**APZ42_032336 (Ankyrin repeat and SOCS box protein 3) in Daphnia magna [A0A162D9P4]**

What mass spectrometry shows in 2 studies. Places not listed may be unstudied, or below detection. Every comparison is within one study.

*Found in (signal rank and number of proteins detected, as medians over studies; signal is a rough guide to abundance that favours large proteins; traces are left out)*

- whole organism  rank 500 of 2300 (1 study)
- whole body  rank 1200 of 4400 (1 study)
- gut  rank 2000 of 5000 (1 study)